**MYH9, Myosin heavy chain 9 in Macaca fascicularis**

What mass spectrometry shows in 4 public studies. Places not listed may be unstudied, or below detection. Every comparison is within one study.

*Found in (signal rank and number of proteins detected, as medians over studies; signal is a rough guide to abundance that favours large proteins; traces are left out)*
- spinal cord; no. 200 of 5200 (1 study)
- cerebral cortex; no. 220 of 5300 (1 study)
- liver; no. 260 of 4300 (1 study)
- sperm; no. 620 of 1500 (1 study)

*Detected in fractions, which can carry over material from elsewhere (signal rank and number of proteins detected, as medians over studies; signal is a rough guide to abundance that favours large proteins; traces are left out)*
- cerebral cortex, synaptosomes; no. 1600 of 7900 (1 study)